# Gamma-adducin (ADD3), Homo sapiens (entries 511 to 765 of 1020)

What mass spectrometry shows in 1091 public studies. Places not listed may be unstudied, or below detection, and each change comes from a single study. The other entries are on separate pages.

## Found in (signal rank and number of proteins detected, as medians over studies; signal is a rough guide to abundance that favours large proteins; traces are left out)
KG-1a cells  #2700 of 6000 (1 study)
myoblasts  #2000 of 3400 (1 study)
lung microvascular endothelial cells  #2400 of 4600 (1 study)
monocyte-derived macrophages  #2500 of 5100 (2 studies, 2100 to 2900)
HCT116 cells  #2900 of 6700 (19 studies, middle half 2600 to 3800)
iPSC-derived dopaminergic neurons  #3300 of 8800 (1 study)
NIH:OVCAR-3 cells  #2500 of 4900 (1 study)
IMR-90 cells  #3100 of 7500 (1 study)
OCI-Ly1 cells  #3200 of 7900 (1 study)
AMO-1 cells  #2600 of 5300 (1 study)
Ramos cells  #2900 of 6600 (3 studies, 2600 to 4500)
OVSAHO cells  #2500 of 5000 (1 study)
tear fluid  #2000 of 3200 (2 studies, 2000 to 2100)
EOL-1 cells  #2700 of 5900 (1 study)
trophectoderm stem cells  #2000 of 3000 (1 study)
SD-1 cells  #2700 of 5700 (1 study)
U937 cells  #2800 of 5800 (5 studies, 1900 to 4300)
MCF10A cells  #3100 of 7300 (4 studies, 2400 to 4600)
SK-N-SH cells  #2100 of 3300 (1 study)
colon cancer cells  #2800 of 6100 (1 study)
A549-ACE2 cells (Homo sapiens with Severe acute respiratory syndrome coronavirus 2)  #2700 of 5700 (2 studies, 2600 to 2900)
macrophages  #2300 of 3900 (1 study)
SW480 and SW620 cells  #2200 of 3700 (1 study)
CCRF-CEM cells  #2200 of 3600 (1 study)
H460 cells  #3000 of 6500 (1 study)
SK-N-SH cells (Homo sapiens with Severe acute respiratory syndrome coronavirus 2)  #2500 of 4600 (1 study)
C-28/I2 cells  #2300 of 3800 (1 study)
HMC3 cells  #3300 of 8100 (2 studies, 3000 to 3600)
iPSC-derived myoblasts  #2800 of 5700 (1 study)
143B cells  #2500 of 4500 (1 study)
placental villi (Homo sapiens with Zika virus)  #2100 of 3200 (1 study)
umbilical vein endothelial cells  #2800 of 5900 (3 studies, 2400 to 3100)
MFM223 and MDA-MB-231 cells  #3100 of 6900 (1 study)
VL-17A cells  #2900 of 6100 (1 study)
U251 cells  #3000 of 6600 (2 studies, 2300 to 3800)
pluripotent stem cell-derived neurons  #2400 of 4100 (1 study)
NT2-D1 cells  #2600 of 4800 (1 study)
glioma stem cells  #3200 of 7000 (3 studies, 2100 to 4200)
tumor pericytes  #2800 of 5600 (1 study)
urothelial cells  #3300 of 7500 (1 study)
HMy2.C1R cells  #3300 of 7700 (1 study)
T47D cells  #2900 of 5800 (2 studies, 2200 to 3600)
PLB-985 cells  #2900 of 5900 (1 study)
pluripotent stem cells  #2900 of 5600 (1 study)
SKM-1 cells  #3000 of 6000 (1 study)
A549 cells (Homo sapiens with Influenza A virus)  #3600 of 8800 (2 studies, 3500 to 3700)
1BR3-hTERT cells  #3300 of 7400 (1 study)
mature monocyte-derived dendritic cells  #2400 of 3800 (1 study)
acute myeloid leukemia cells  #2500 of 4300 (1 study)
vertebra bone marrow  #2800 of 5400 (1 study)
urothelial cells (Homo sapiens with BK polyomavirus)  #3300 of 7500 (1 study)
MCF-7 cells  #3300 of 7400 (9 studies, middle half 2700 to 4200)
Mast97 cells  #3600 of 8700 (1 study)
PC-3 cells  #3400 of 7500 (5 studies, 830 to 4400)
SK-N-SH cells (Homo sapiens with Japanese encephalitis virus)  #2200 of 3200 (1 study)
22Rv1 cells  #3100 of 6300 (2 studies, 3000 to 3100)
MDA-MB-415 cells  #2500 of 4000 (1 study)
urothelial tumor cells  #2400 of 3700 (1 study)
HaCaT cells  #3700 of 9000 (2 studies, 3500 to 3900)
cultured breast cell line  #3300 of 6900 (1 study)
HLE-B3 cells  #2700 of 4600 (1 study)
BT-549 cells  #2700 of 4800 (1 study)
soleus muscle  #2400 of 3600 (1 study)
ES-2 cells  #2800 of 4800 (1 study)
CD34+ bone marrow cells  #2600 of 4100 (1 study)
cultured cancer cells  #3700 of 8300 (1 study)
head and neck squamous cell carcinoma tumor  #3900 of 9200 (1 study)
PEER cells  #2400 of 3400 (1 study)
ML-2 cells  #3100 of 5800 (1 study)
JHOC-5 cells  #3400 of 6900 (2 studies, 3000 to 3800)
double-positive cells  #3100 of 5800 (1 study)
BT-474 cells  #3200 of 6100 (3 studies, 2100 to 3900)
bronchoalveolar lavage fluid  #2800 of 4600 (1 study)
patient-derived glioblastoma cells  #2600 of 4100 (1 study)
HCT-15 cells  #3200 of 5900 (2 studies, 2600 to 3700)
SK-N-BE(2)-C cells  #2800 of 4700 (1 study)
pancreatic cancer cell lines  #2400 of 3500 (1 study)
NCI-H292 cells  #3200 of 6000 (1 study)
MUTZ-3 cells  #2700 of 4200 (1 study)
KG-1 cells  #3200 of 6000 (1 study)
NCI-H1975 cells  #3100 of 5500 (2 studies, 2100 to 4100)
A549 cells  #3600 of 7300 (18 studies, middle half 3100 to 4000)
pelvis bone marrow  #3100 of 5500 (1 study)
SET-2 cells  #3300 of 5900 (1 study)
hepatocytes  #3100 of 5200 (2 studies, 2800 to 3300)
HFF cells infected with parasites (Toxoplasma gondii with Homo sapiens)  #2700 of 4000 (1 study)
neurons  #3300 of 5800 (1 study)
stem cell-derived islets  #3000 of 4700 (1 study)
Ewing sarcoma cells  #3700 of 7300 (1 study)
451Lu cells  #2800 of 4000 (1 study)
pancreatic cancer cells  #3500 of 6300 (1 study)
RCC4 cells  #3600 of 6300 (1 study)
RH36 cells  #2900 of 4300 (1 study)
cervical squamous cell carcinoma cells  #3600 of 6300 (1 study)
trophoblast stem cells  #3300 of 5200 (2 studies, 2400 to 4100)
LP-1 cells  #4100 of 8100 (1 study)
BT-20 cells  #4100 of 8100 (1 study)
prostate cancer cells  #4200 of 8400 (2 studies, 4100 to 4200)
UT-7 cells  #3500 of 5900 (1 study)
THP-1 cells  #3600 of 6000 (6 studies, 1900 to 4000)
PL-21 cells  #3500 of 5700 (1 study)
low-grade serous ovarian carcinoma cell lines  #3400 of 5500 (1 study)
MV4-11 cells  #4000 of 7400 (3 studies, 3900 to 4700)
2-cell embryo  #3700 of 6100 (1 study)
THP-1 macrophages (Homo sapiens with Vaccinia virus)  #4000 of 7200 (1 study)
MCF7 and T47D cells  #4000 of 7400 (1 study)
THP-1 macrophages  #4000 of 7100 (1 study)
HFFF2 cells (Homo sapiens with Human betaherpesvirus 5)  #3900 of 6800 (1 study)
NCI-H1568 cells  #4000 of 7200 (1 study)
MEL202 R625G-DEG cells  #4300 of 7900 (1 study)
RKO cells  #3600 of 5600 (2 studies, 2700 to 4500)
fibroblasts (Homo sapiens with Human betaherpesvirus 5)  #4000 of 6900 (1 study)
H441 cells  #4300 of 7700 (2 studies, 3700 to 4800)
OCI-AML5 cells  #3700 of 5900 (1 study)
MAST109 cells  #4600 of 8700 (1 study)
JeKo-1 cells  #3600 of 5500 (1 study)
PEO1 cells  #3900 of 6300 (1 study)
MD55A3 cells  #4400 of 7700 (1 study)
MIA PaCa-2 cells  #4700 of 8600 (1 study)
HFFF-TERT fibroblasts (Homo sapiens with Human betaherpesvirus 5)  #4200 of 7000 (2 studies, 3500 to 5000)
iPSC-derived microglia  #4200 of 6700 (2 studies, 3800 to 4600)
WM239A cells  #4400 of 7200 (1 study)
SNU-C5 cells  #4600 of 8000 (1 study)
MDA-MB-231-LM2 cells  #3900 of 5600 (1 study)
SNU-C5 cells (Homo sapiens with Escherichia coli)  #5000 of 9100 (1 study)
KCNR cells  #4900 of 8700 (1 study)
prostate cancer organoids  #4400 of 7100 (1 study)
fibroblasts (Homo sapiens with human cytomegalovirus)  #4300 of 6600 (1 study)
cancer cell lines  #4700 of 7300 (1 study)
A549 cells (Homo sapiens with Simian adenovirus Y25 with Severe acute respiratory syndrome coronavirus 2)  #4400 of 6400 (1 study)
articular chondrocytes  #4700 of 7200 (1 study)
SK-MEL-147 cells  #4900 of 8000 (1 study)
microglia  #4700 of 7200 (1 study)
OV231 cells  #4700 of 7200 (1 study)
NCI-H2030 cells  #5500 of 7900 (1 study)

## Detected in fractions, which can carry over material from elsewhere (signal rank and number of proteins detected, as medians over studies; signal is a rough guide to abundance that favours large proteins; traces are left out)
spinal cord, synaptoneurosomes  #210 of 5500 (1 study)
hippocampus, extracellular vesicles  #94 of 870 (1 study)
red blood cells, membranes  #140 of 1100 (1 study)
prefrontal cortex, extracellular vesicles  #140 of 820 (1 study)
subventricular zone, extracellular matrix  #130 of 700 (1 study)
hippocampus, RIPA buffer extract  #330 of 4200 (1 study)
angular gyrus, Sarkosyl-soluble fraction  #350 of 4000 (1 study)
angular gyrus, sarkosyl-insoluble fraction  #570 of 7500 (1 study)
hippocampus, lysis buffer extract  #460 of 4300 (1 study)
caudate nucleus, extracellular vesicles  #210 of 840 (1 study)
cerebral cortex, synaptosomes  #220 of 840 (1 study)
brain, total lysate  #260 of 1100 (1 study)
white matter, extracellular vesicles  #510 of 3500 (1 study)
frontal cortex, extracellular matrix  #260 of 900 (1 study)
BEAS-2B cells, nucleus  #600 of 3600 (1 study)
engineered vascular tissue, soluble extract  #900 of 8100 (1 study)
cerebral cortex, synaptoneurosomes  #740 of 5400 (1 study)
brain, sarkosyl-insoluble fraction  #520 of 2500 (1 study)
cerebral cortex, microvessels  #810 of 6100 (1 study)
OVCAR-8 cells, cell surface  #380 of 1300 (1 study)
Huh7 cells, nucleus  #680 of 4200 (1 study)
frontal cortex, sarkosyl-insoluble fraction  #500 of 2100 (1 study)
HEK293 cells, chromatin  #750 of 4500 (1 study)
vascular smooth muscle cells, extracellular vesicles  #730 of 3900 (1 study)
fibroblasts, organelles (Homo sapiens with Murine respirovirus)  #1000 of 6700 (1 study)
fibroblasts, cytosol  #1000 of 6100 (1 study)
brain, extracellular vesicles  #630 of 2400 (2 studies, 340 to 920)
HAP1 cells, nucleus  #660 of 2400 (1 study)
HEK293 cells, mitochondria  #1200 of 7000 (2 studies, 990 to 1300)
fibroblasts, cytosol (Homo sapiens with Murine respirovirus)  #1100 of 5900 (1 study)
fibroblasts, organelles  #1200 of 6700 (1 study)
LS1034 cells, culture medium  #1100 of 5700 (1 study)
HEK293F cells, nucleus  #1100 of 5100 (1 study)
engineered vascular tissue, ECM-enriched extract (guanidine)  #1400 of 7800 (1 study)
iPSC-derived astrocytes, extracellular vesicles  #960 of 3600 (1 study)
Huh7 cells, cytoplasm  #1200 of 5700 (1 study)
retina, lysis buffer extract  #1100 of 4400 (1 study)
RPE1 cells, chromatin  #1200 of 4600 (1 study)
LAPC-4 cells, extracellular vesicles  #1400 of 5600 (1 study)
iPSC-derived cardiac fibroblast matrix, decellularized extracellular matrix  #1400 of 5700 (1 study)
glioblastoma cells, mitochondria-associated membranes  #1600 of 7500 (1 study)
brain white matter, myelin  #1300 of 4600 (1 study)
NBL-S cells, plasma membrane  #1400 of 4800 (1 study)
fibroblasts, nucleus (Homo sapiens with Murine respirovirus)  #1900 of 6600 (1 study)
IMR-90 cells, soluble fraction  #2000 of 7100 (1 study)

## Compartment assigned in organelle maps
nucleus (UniProt gives cytoplasm and cytoskeleton)  U2OS cells, CFBE41o- cells
plasma membrane  HFFF2 cells, fibroblasts, iNeurons
cytosol, including cytoskeleton  HCC827 cells, U251 cells

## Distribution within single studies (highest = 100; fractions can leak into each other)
bone cancer cell lines 100, large intestine cancer cell lines 98, ovary cancer cell lines 89, stomach cancer cell lines 86, down to biliary tract cancer cell lines 41
HCC70 cells 100, HCC1569 cells 91, LCC2 cells 63, MCF7 cells 55, down to BT-549 cells 28
MDA-MB-157 cells 100, CAL-51 cells 77, SUM149PT cells 60, HCC1143 cells 58, down to HCC1419 cells 36
hepatic stellate cells 100, liver sinusoidal endothelial cells 73, Kupffer cells 40, hepatocytes 9
foreskin fibroblasts 100, embryoid bodies 68, induced pluripotent stem cells 56
HT-29 cells 100, induced pluripotent stem cells 60, RKO cells 26
Mono-Mac-6 cells 100, MM6 cells 89, ME-1 cells 72, NB4 cells 65, down to OCI-AML3 cells 14
SK-MEL-1 cells 100, RPMI-7951 cells 79, SH-4 cells 75, A375 cells 58, down to SK-MEL-3 cells 27
Kasumi-10 cells 100, SEM cells 86, ALL-PO cells 73, HAL-01 cells 62, down to BE-13 cells 11
KYSE-270 cells 100, TT cells 90, SU.86.86 cells 58, COR-L24 cells 40
foreskin fibroblasts 100, embryonic stem cells 14, 2102Ep cells 2
fractions of trophectoderm stem cells: extracellular vesicles 100, whole 17
stromal vascular fraction 100, white adipose tissue 57, adipocytes 29
U2OS cells 100, RPE1 cells 86, HEK293T cells 69, HCT116 cells 39
HuH-6 cells 100, SNU-387 cells 77, Huh7 cells 75, HuH-1 cells 43, down to HLE cells 11
A431 cells 100, LPS141 cells 90, SK-MEL-2 cells 87, K562 cells 70, down to BLM cells 13
HPAC cells 100, AsPC-1 cells 82, Panc 10.05 cells 50, PANC-1 cells 25, down to MIA PaCa-2 cells 1
Jurkat cells 100, HepG2 cells 96, U2OS cells 85, LNCaP cells 72, down to MCF7 cells 5
Huh-6 cells 100, SNU-387 cells 77, Huh7 cells 76, HuH-1 cells 43, down to HLE cells 11
NCI-H1975 cells culture medium 100, NCI-H23 cells culture medium 38
pancreatic stellate cells 100, PANC-1 and stellate cell co-culture 18, PANC-1 cells 17
KURAMOCHI cells 100, CaOV3 cells 97, SK-OV-3 cells 53, IGROV1 cells 45, down to JHOC-5 cells 31
MOLM-16 cells 100, NOMO-1 cells 65, K562 cells 32

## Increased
human A431 epidermoid carcinoma cells | gefitinib (48 h) vs untreated, both with control siRNA | 1.5-fold (n=3)
human ASC/TERT1 adipose-derived mesenchymal stem cells carrying an empty vector | osteogenic induction for 14 days vs growth medium (day 0), mock control cells | 1.8-fold (n=3)
chromatin fraction of human BLaER1 cells | 24 h after induction vs uninduced, both DMSO vehicle | 1.6-fold (n=3)
human C3A hepatocellular carcinoma cells | 3D culture vs 2D culture | 1.6-fold (n=3)
normal human dermal fibroblasts cultured in vitro | conversion into adipocyte-like cells vs non-converted fibroblasts | 2.1-fold (n=6)
human neocortex-derived neuroepithelial stem cell cultures | 120 days of differentiation vs undifferentiated stem cells | 12-fold (n=2)
microdissected parenchymal regions of pancreas from pancreatic ductal adenocarcinoma patients | neoplastic parenchyma vs histologically healthy acinar parenchyma | 1.7-fold (n=9)
frontal cortex tissue homogenates from human donors | cerebral amyloid angiopathy vs non-demented controls (Braak 0-3) | 1.5-fold (n=5)
patient-derived GNS166 glioma stem cells cultured as adherent neural stem cell cultures | 5 µM FRB44 vs untreated | 1.6-fold (n=4)
human HCC827 lung adenocarcinoma cells | gefitinib-resistant HCC827/GR vs parental HCC827 | 2.8-fold (n=3)
human HCCLM3 hepatocellular carcinoma cells | TGFB1 (10 ng/mL, 48 h) vs untreated | 1.6-fold (n=3)
human HEK293 cells | MRPS27 knockout vs wild type | 1.6-fold (n=4)
human HEK293 Flp-In T-REx cells | ATP5MG-tFT expression vs no fusion protein | quantified only in ATP5MG-tFT (n=4)
human induced pluripotent stem cells undergoing hepatogenic differentiation | day 12 of hepatogenic differentiation vs day 0 undifferentiated | 4.5-fold (n=4)
human induced pluripotent stem cells undergoing hepatogenic differentiation | day 12 of HC3X differentiation vs day 0 undifferentiated | 3.9-fold (n=4)
human induced pluripotent stem cells undergoing hepatogenic differentiation | day 20 of HC3X differentiation vs day 0 undifferentiated | 2.8-fold (n=4)
human HT-1080 fibrosarcoma cells | miR-940 overexpression vs control pre-miR transfection | 2.2-fold (n=4)
induced hepatocytes differentiated from human iPSCs in culture vs human induced pluripotent stem cells | induced hepatocytes vs iPSCs, both control | 3.9-fold (n=5)
human hiPSC-derived Ngn2-induced neurons vs human hiPSCs | Ngn2-induced neurons (18 days) vs hiPSCs | 1.9-fold (n=2)
infrarenal abdominal aorta tissue from human adults | aneurysm tissue without thrombus vs control aorta | 1.8-fold (n=5)
human iPSC-derived cardiomyocytes | day 60 vs day 5 of maturation, wild type | 1.7-fold (n=3)
human Ff-I01 iPSCs differentiated into hepatocyte-like cells in 2D culture | day 7 of differentiation vs day 0 iPSCs | 1.9-fold (n=3)
human Ff-I01 iPSCs differentiated into hepatocyte-like cells in 2D culture | day 9 of differentiation vs day 0 iPSCs | 2.9-fold (n=3)
human Ff-I01 iPSCs differentiated into hepatocyte-like cells in 2D culture | day 11 of differentiation vs day 0 iPSCs | 4.2-fold (n=3)
human Ff-I01 iPSCs differentiated into hepatocyte-like cells in 2D culture | day 13 of differentiation vs day 0 iPSCs | 4.1-fold (n=3); this study has 2 more such comparisons
human K029A melanoma cells | pitavastatin (24 h) vs DMSO, in BRAF-inhibitor resistant cells | 1.5-fold (n=3)
chronically BRAF-inhibitor adapted human K029A melanoma cells | pitavastatin (24 h) vs DMSO, in LacZ-expressing cells | 1.4-fold (n=3)
human KGN granulosa tumor cells | 50 µM forskolin (24 h) vs ethanol solvent control | 1.5-fold (n=3)
RIPA-soluble protein fraction of human liver tissue | severe alcohol-related hepatitis vs healthy liver | 1.7-fold (n=11)
human LUHMES cells differentiated towards neurons in culture | day 15 of differentiation vs day 0, wild type | 3.6-fold (n=3)
human MCF7 breast cancer cells | long-term estrogen-deprived (LTED) vs parental, both serum-starved and unstimulated | 1.6-fold (n=3)
human MCF7 breast cancer cells | long-term estrogen deprivation vs parental regular medium | 1.6-fold (n=3)
human MDA-MB-231 breast cancer cells | palbociclib (7 days) vs DMSO, in serum-containing medium | 1.3-fold (n=2)
human MDA-MB-231 breast cancer cells vs human MCF-10A breast epithelial cells | MDA-MB-231 triple-negative breast cancer cells vs non-tumorigenic MCF-10A cells | 2.4-fold (n=9)
extracellular vesicles secreted by human MOLM-14 acute myeloid leukemia cells | 100 nM crenolanib vs DMSO control | 1.3-fold (n=3)
human high-grade serous ovarian cancer cells | MEK inhibitor (72 h) vs DMSO | 1.5-fold (n=3)
formalin-fixed paraffin-embedded pancreas tissue from people | pancreatoblastoma vs normal | 1.5-fold (n=9)
pancreatic cells differentiated in vitro from human embryonic stem cell line HUES8 | day 59 duct-like organoids vs day 13 pancreatic progenitors | 1.5-fold (n=3)
human PaTu-8902 pancreatic cancer cells | 5 uM brequinar (24 h) vs DMSO | 1.4-fold (n=3)
human PC3 prostate cancer cells vs human RWPE-1 benign prostate epithelial cells | PC3 prostate cancer cells vs benign RWPE-1 cells, both in MEM | 1.9-fold (n=3)
prefrontal cortex grey matter (Brodmann area 9) of adult men | aged vs young, no neurological disease | 1.7-fold (n=12)
erythrocyte membrane vesicles from human donor erythrocytes, purified by ultracentrifugation on a citrate cushion | blood frozen at -80 °C for 21 days vs fresh, ultracentrifuged vesicles | quantified only in purified EMVs, frozen (n=3)
human ReNcell neural stem cells differentiated into neurons | day 3 vs day 0 of neuronal induction, 2D culture | 3.4-fold (n=2)
human ReNcell neural stem cells differentiated into neurons | day 8 vs day 0 of neuronal induction, 2D culture | 4.7-fold (n=2)
human ReNcell neural stem cells differentiated into neurons | day 18 vs day 0 of neuronal induction, 2D culture | 3.4-fold (n=2)
human ReNcell neural stem cells differentiated into neurons | day 3 vs day 0 of neuronal induction, 3D culture | 3.1-fold (n=2); this study has 2 more such comparisons
human SH-SY5Y neuroblastoma cells | retinoic acid (7 days) vs vehicle | quantified only in RA 7 d (n=3)
human SH-SY5Y neuroblastoma cells | differentiated vs undifferentiated, wild type | 2.4-fold (n=3)
human SH-SY5Y neuroblastoma cells | retinoic acid in 10% FBS for 6 days vs undifferentiated | 4-fold (n=3)